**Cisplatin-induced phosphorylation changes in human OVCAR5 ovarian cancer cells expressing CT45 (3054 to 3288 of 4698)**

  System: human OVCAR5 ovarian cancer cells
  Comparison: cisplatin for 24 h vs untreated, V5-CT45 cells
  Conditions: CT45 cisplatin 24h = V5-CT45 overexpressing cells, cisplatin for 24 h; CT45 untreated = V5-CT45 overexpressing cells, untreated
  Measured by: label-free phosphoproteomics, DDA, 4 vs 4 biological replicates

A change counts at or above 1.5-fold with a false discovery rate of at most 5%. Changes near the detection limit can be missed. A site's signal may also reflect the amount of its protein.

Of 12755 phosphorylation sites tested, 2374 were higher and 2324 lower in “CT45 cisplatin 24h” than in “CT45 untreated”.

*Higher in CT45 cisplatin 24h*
CDK13/CDK12 S360 [Q14004]: 2.3×, 4/4 agree; ARHGAP29 S183 [Q52LW3]: 2.3×, 2/2 agree; EIF3J S13 [O75822]: 2.3×, 4/4 agree; HOXC10 S206 and/or S210 [Q9NYD6]: 2.3×, 4/4 agree; DHX16 S103 [O60231]: 2.3×, 4/4 agree; NCOR2 S2054 [Q9Y618]: 2.3×, 4/4 agree; RANBP2 S1160 [P49792]: 2.3×, 4/4 agree; CHAMP1 S633 [Q96JM3]: 2.3×, 3/3 agree; EMSY S173 [Q7Z589]: 2.3×, 2/2 agree; INPP5D T963 [Q92835]: 2.3×, 4/4 agree; EPB41L1 S544 [Q9H4G0]: 2.3×, 4/4 agree; ARHGAP12 S240 [Q8IWW6]: 2.3×, 4/4 agree; TMC5 S269 [Q6UXY8]: 2.3×, 4/4 agree; DCAF5 S628 [Q96JK2]: 2.3×, 4/4 agree; ZMYND8 S707 [Q9ULU4]: 2.3×, 4/4 agree; RSF1 S1359 [Q96T23]: 2.3×, 4/4 agree; FAM83D S458 [Q9H4H8]: 2.3×, 4/4 agree; MYRF T718 [Q9Y2G1]: 2.3×, 4/4 agree; CENPC S52 and/or S55 [Q03188]: 2.3×, 2/2 agree.
NCOR1 S158 [O75376]: 2.3×, 4/4 agree; ZC3H4 S1269 [Q9UPT8]: 2.3×, 4/4 agree; BCL9L T957 [Q86UU0]: 2.3×, 4/4 agree; C17orf49 S120 [F8W1H0]: 2.3×, 4/4 agree; RERE S142 [Q9P2R6]: 2.3×, 4/4 agree; EPS8 S662 [Q12929]: 2.3×, 4/4 agree; FNBP1 S299 [Q96RU3]: 2.3×, 4/4 agree; SEMA6B T790 [Q9H3T3]: 2.3×, 3/3 agree; TSEN34 S136 [Q9BSV6]: 2.3×, 4/4 agree; ZNF106 S864 [Q9H2Y7]: 2.2×, 4/4 agree; TRIM16 S60 [O95361]: 2.2×, 4/4 agree; MAP1S S655 [Q66K74]: 2.2×, 4/4 agree; MDC1 S995 [Q14676]: 2.2×, 4/4 agree; KAT7 S102 [O95251]: 2.2×, 4/4 agree; UTP18 S121 [Q9Y5J1]: 2.2×, 4/4 agree; PI4K2A S47 [Q9BTU6]: 2.2×, 4/4 agree; HUWE1 S2888 [Q7Z6Z7]: 2.2×, 4/4 agree; CDK12 S276 [Q9NYV4]: 2.2×, 4/4 agree; MKI67 S1983 [P46013]: 2.2×, 4/4 agree.
TP53BP1 S315 [Q12888]: 2.2×, 4/4 agree; MCM2 S31 [P49736]: 2.2×, 4/4 agree; UTP14A S445 [Q9BVJ6]: 2.2×, 4/4 agree; LRCH4 S21 [O75427]: 2.2×, 4/4 agree; ARAP3 S128 [Q8WWN8]: 2.2×, 4/4 agree; APTX S132 [Q7Z2E3]: 2.2×, 4/4 agree; TTYH3 S519 [Q9C0H2]: 2.2×, 4/4 agree; RREB1 S1174 [Q92766]: 2.2×, 4/4 agree; BCLAF1 S753 [Q9NYF8]: 2.2×, 4/4 agree; RPS6KA1 S369 [Q15418]: 2.2×, 4/4 agree; APC S2244 [P25054]: 2.2×, 4/4 agree; OBI1 S529 [Q5W0B1]: 2.2×, 4/4 agree; IRS2 S1162 [Q9Y4H2]: 2.2×, 3/3 agree; GPS1 S474 [Q13098]: 2.2×, 4/4 agree; ARHGAP11A S318 and/or T323 [Q6P4F7]: 2.2×, 4/4 agree; CLSPN S65 and/or S67 [Q9HAW4]: 2.2×, 4/4 agree; MAP7D1 S89 [Q3KQU3]: 2.2×, 3/3 agree; KMT2D T2229 [O14686]: 2.2×, 4/4 agree; TEX2 S162 [Q8IWB9]: 2.2×, 3/3 agree.
REV3L S1119 [O60673]: 2.2×, 4/4 agree; KAT7 S124 [O95251]: 2.2×, 4/4 agree; FRY S2490 [Q5TBA9]: 2.2×, 4/4 agree; TRIP12 S987 [Q14669]: 2.2×, 4/4 agree; KIDINS220 S1526 [Q9ULH0]: 2.2×, 4/4 agree; RECQL4 S251 [O94761]: 2.2×, 4/4 agree; OSBP S385 [P22059]: 2.2×, 4/4 agree; ATP2B1 S1182 [P20020]: 2.2×, 4/4 agree; MORC2 S730 [Q9Y6X9]: 2.2×, 4/4 agree; GRAMD2B S221 [Q96HH9]: 2.2×, 4/4 agree; ERCC6L S984 [Q2NKX8]: 2.2×, 4/4 agree; CAMK2G T382 [Q13555]: 2.2×, 4/4 agree; CMTR1 S26 [Q8N1G2]: 2.2×, 4/4 agree; TGOLN2 S71 [O43493]: 2.2×, 4/4 agree; DBN1 T346 [Q16643]: 2.2×, 4/4 agree; XRCC1 S266 [P18887]: 2.2×, 4/4 agree; ERCC6 S429 and/or S430 [E7EV46]: 2.2×, 4/4 agree; SCAF1 S992 [Q9H7N4]: 2.2×, 4/4 agree; PALM2AKAP2 S979 [Q9Y2D5]: 2.2×, 4/4 agree.
FXR1 S409 [P51114]: 2.2×, 4/4 agree; CLIP1 S195 [P30622]: 2.2×, 4/4 agree; CASKIN2 S700 [Q8WXE0]: 2.2×, 4/4 agree; TP53BP1 T859 [Q12888]: 2.2×, 4/4 agree; BCLAF3 S78 [A2AJT9]: 2.2×, 3/3 agree; SNRNP70 S410 [P08621]: 2.2×, 4/4 agree; CPD T1370 [O75976]: 2.2×, 4/4 agree; LARP1 S868 [Q6PKG0]: 2.2×, 4/4 agree; CDK11B/CDK11A S277 [P21127]: 2.2×, 4/4 agree; SHB S317 [Q15464]: 2.2×, 4/4 agree; DKC1 S485 [O60832]: 2.2×, 4/4 agree; TBC1D2B S317 [Q9UPU7]: 2.2×, 4/4 agree; DDX23 S107 [Q9BUQ8]: 2.2×, 4/4 agree; METTL3 S350 [Q86U44]: 2.2×, 4/4 agree; POLR2A S1899 [A0A0C4DGZ0]: 2.2×, 4/4 agree; CDC27 S220 [P30260]: 2.2×, 4/4 agree; CBX6 T282 [O95503]: 2.2×, 3/3 agree; RBM34 S28 [P42696]: 2.2×, 4/4 agree; TRIM28 S681 [Q13263]: 2.2×, 4/4 agree.
UBE4B S101 [O95155]: 2.2×, 4/4 agree; IWS1 S248 [Q96ST2]: 2.2×, 4/4 agree; TRIM32 S335 and/or S339 [Q13049]: 2.2×, 4/4 agree; IWS1 S438 [Q96ST2]: 2.2×, 4/4 agree; MKI67 S1131 [P46013]: 2.2×, 4/4 agree; ARHGEF11 T668 [O15085]: 2.2×, 4/4 agree; BCL9L S926 [Q86UU0]: 2.2×, 4/4 agree; SRRM2 S398 [Q9UQ35]: 2.2×, 4/4 agree; ZDHHC5 S428 [Q9C0B5]: 2.2×, 4/4 agree; PCYT1A S329 [P49585]: 2.2×, 4/4 agree; TANC2 S1442 [Q9HCD6]: 2.2×, 4/4 agree; LARP4B S524 [Q92615]: 2.2×, 4/4 agree; NUP153 S614 [P49790]: 2.2×, 4/4 agree; GOLGA3 T1396 [Q08378]: 2.2×, 4/4 agree; RBBP8NL S487 [Q8NC74]: 2.2×, 4/4 agree; KIF24 S911 [Q5T7B8]: 2.2×, 4/4 agree; MARCKS S163 [P29966]: 2.2×, 4/4 agree; RFX7 S1168 [Q2KHR2]: 2.2×, 4/4 agree; RALBP1 S34 [Q15311]: 2.2×, 4/4 agree.
PDS5A S1195 [Q29RF7]: 2.2×, 4/4 agree; NUMA1 S1887 [Q14980]: 2.2×, 4/4 agree; IWS1 S440 [Q96ST2]: 2.2×, 4/4 agree; RBM5 S624 [P52756]: 2.2×, 4/4 agree.

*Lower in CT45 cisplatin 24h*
TICRR S1750 [Q7Z2Z1]: 2.1×, 4/4 agree; FERMT1 S170 [Q9BQL6]: 2.1×, 3/3 agree; MIOS S766 [Q9NXC5]: 2.1×, 2/2 agree; SLC4A7 S1188 [Q9Y6M7]: 2.1×, 3/3 agree; TASOR2 S1025 [Q5VWN6]: 2.1×, 4/4 agree; RRAD S301 [P55042]: 2.1×, 4/4 agree; KPNA6 S6 [O60684]: 2.1×, 4/4 agree; SH2D3A S123 [Q9BRG2]: 2.1×, 4/4 agree; KMT2E S1359 [Q8IZD2]: 2.1×, 4/4 agree; SYNRG S812 [Q9UMZ2]: 2.1×, 4/4 agree; FRMD6 S544 [Q96NE9]: 2.1×, 3/3 agree; ARHGEF16 S208 [Q5VV41]: 2.1×, 4/4 agree; SPAG9 S251 [O60271]: 2.1×, 3/3 agree; PALS1 S84 [Q8N3R9]: 2.1×, 3/3 agree; OR8B4 T134 [Q96RC9]: 2.1×, 3/3 agree; GPSM1 S493 [Q86YR5]: 2.1×, 4/4 agree; BCL3 S41 [P20749]: 2.1×, 4/4 agree; IRS2 T779 [Q9Y4H2]: 2.1×, 4/4 agree; PSMA5 S16 [P28066]: 2.1×, 4/4 agree; FAM53B S118 [Q14153]: 2.1×, 3/3 agree; NUFIP2 S629 [Q7Z417]: 2.1×, 4/4 agree; POLA1 S186 [P09884]: 2.1×, 4/4 agree; SPINDOC S308 [Q9BUA3]: 2.1×, 4/4 agree; POF1B S123 [Q8WVV4]: 2.1×, 4/4 agree; ESF1 S153 [Q9H501]: 2.1×, 4/4 agree; BLTP3B S414 [A0JNW5]: 2.1×, 4/4 agree; AHCTF1 S1232 [Q8WYP5]: 2.1×, 3/3 agree; DNLZ S171 [Q5SXM8]: 2.1×, 3/3 agree; BPTF S2471 [Q12830]: 2.1×, 3/3 agree; MECP2 S423 [P51608]: 2.1×, 4/4 agree.
SRBD1 S964 [Q8N5C6]: 2.1×, 4/4 agree; AKAP13 S1602 [Q12802]: 2.1×, 4/4 agree; PLK1 T210 [P53350]: 2.1×, 3/3 agree; RHBDF2 S90 [Q6PJF5]: 2.1×, 2/2 agree; SASH1 S813 [O94885]: 2.1×, 3/3 agree; DCBLD2 S598 [Q96PD2]: 2.1×, 4/4 agree; CCDC88A S1417 [Q3V6T2]: 2.1×, 3/3 agree; LARP7 S247 [Q4G0J3]: 2.1×, 3/3 agree; SP1 S2 [P08047]: 2.1×, 4/4 agree; MARK2 T596 [Q7KZI7]: 2.1×, 4/4 agree; WWC1 T929 [Q8IX03]: 2.1×, 3/3 agree; NOPCHAP1 S178 [Q8N5I9]: 2.1×, 3/3 agree; YIPF6 S24 and/or S27 [Q96EC8]: 2.1×, 3/3 agree; CGN S155 [Q9P2M7]: 2.1×, 3/3 agree; SMARCA2 S1377 [P51531]: 2.1×, 4/4 agree; CBX3 S176 [Q13185]: 2.1×, 4/4 agree; ZFYVE19 S463 [Q96K21]: 2.1×, 3/3 agree; TASOR S1552 [Q9UK61]: 2.1×, 4/4 agree; EFR3A S694 [Q14156]: 2.1×, 4/4 agree; THRAP3 S243 [Q9Y2W1]: 2.1×, 4/4 agree; HAUS6 S530 [Q7Z4H7]: 2.1×, 2/2 agree; ZNF579 S483 [Q8NAF0]: 2.1×, 4/4 agree; NBN S432 [O60934]: 2.1×, 4/4 agree; HEPACAM S191 [Q14CZ8]: 2.1×, 4/4 agree; FAT1 S4473 [Q14517]: 2.1×, 2/2 agree; UBE3B S419 [Q7Z3V4]: 2.1×, 4/4 agree; KIF23 S160 [Q02241]: 2.1×, 4/4 agree; ARHGAP29 S1029 [Q52LW3]: 2.1×, 3/3 agree; BACH1 S196 [O14867]: 2.1×, 3/3 agree; MED26 S7 [O95402]: 2.1×, 4/4 agree.
IRS2 S608 [Q9Y4H2]: 2.1×, 4/4 agree; NMT2 S38 [O60551]: 2.1×, 4/4 agree; NEK9 S868 [Q8TD19]: 2.1×, 4/4 agree; CHAMP1 S476 [Q96JM3]: 2.1×, 4/4 agree; TOP2A S1213 [P11388]: 2.1×, 4/4 agree; SLC2A13 S640 [Q96QE2]: 2.1×, 2/2 agree; PYGO2 S48 [Q9BRQ0]: 2.1×, 4/4 agree; NSD1 S822 [Q96L73]: 2.1×, 4/4 agree; DMXL2 S929 [Q8TDJ6]: 2.1×, 3/3 agree; PALS1 S83 [Q8N3R9]: 2.1×, 3/3 agree; CDK17 S180 [Q00537]: 2.1×, 4/4 agree; AMOTL2 S540 [Q9Y2J4]: 2.1×, 2/2 agree; JPT1 S131 [Q9UK76]: 2.1×, 4/4 agree; BRCA2 S1680 [P51587]: 2.1×, 2/2 agree; TCP1 S544 [P17987]: 2.1×, 2/2 agree; MYL12B S20 [O14950]: 2.1×, 4/4 agree; ZNF318 S709 [Q5VUA4]: 2.1×, 4/4 agree; MPP7 S290 [Q5T2T1]: 2.1×, 4/4 agree; WDR62 S1228 [O43379]: 2.1×, 4/4 agree; MATR3 S9 [P43243]: 2.1×, 3/3 agree; RAF1/ARAF S621 [P04049]: 2.1×, 4/4 agree; GPRC5A S301 [Q8NFJ5]: 2.1×, 4/4 agree; SLC20A1 S417 [Q8WUM9]: 2×, 3/3 agree; CCT4 S381 [P50991]: 2×, 3/3 agree; SNX8 T452 and/or S456 [Q9Y5X2]: 2×, 4/4 agree; ARHGAP12 S176 [Q8IWW6]: 2×, 4/4 agree; NUFIP2 S572 [Q7Z417]: 2×, 4/4 agree; MDC1 T1567 [Q14676]: 2×, 4/4 agree; ZNF217 S570 [O75362]: 2×, 4/4 agree; UBE2I S71 [P63279]: 2×, 4/4 agree.
CARHSP1 S52 [Q9Y2V2]: 2×, 4/4 agree; KIF4A T1181 [O95239]: 2×, 4/4 agree; CREBBP S2063 [Q92793]: 2×, 4/4 agree; AAK1 S731 [Q2M2I8]: 2×, 2/2 agree; TP53BP1 T1056 [Q12888]: 2×, 3/3 agree; KRT20 S11 [P35900]: 2×, 3/3 agree; DMXL1 S574 [Q9Y485]: 2×, 3/3 agree; RNH1 S2 [P13489]: 2×, 4/4 agree; OTUD4 S443 [Q01804]: 2×, 4/4 agree; SLFN13 S170 [Q68D06]: 2×, 4/4 agree; SUGP2 S573 [Q8IX01]: 2×, 4/4 agree; H3-3A/H3C1/H3-7/… S58 [P84243]: 2×, 3/3 agree; CCDC88C S227 [Q9P219]: 2×, 2/2 agree; ATXN2L S559 [Q8WWM7]: 2×, 4/4 agree; BAG6 S1081 [P46379]: 2×, 4/4 agree; SSH1 S937 [Q8WYL5]: 2×, 4/4 agree; SAMD1 S161 [Q6SPF0]: 2×, 4/4 agree; CSNK1E S389 [P49674]: 2×, 4/4 agree; HRH1 S230 [P35367]: 2×, 4/4 agree; HDGF S165 [P51858]: 2×, 4/4 agree; ARAP3 S1444 [Q8WWN8]: 2×, 4/4 agree; DBNL S269 [Q9UJU6]: 2×, 4/4 agree; PATJ S522 [Q8NI35]: 2×, 4/4 agree; KRT19 S46 [P08727]: 2×, 3/3 agree; FNBP4 S464 [Q8N3X1]: 2×, 3/3 agree; KIF4A S801 [O95239]: 2×, 3/3 agree; TRUB1 S11 [Q8WWH5]: 2×, 3/3 agree.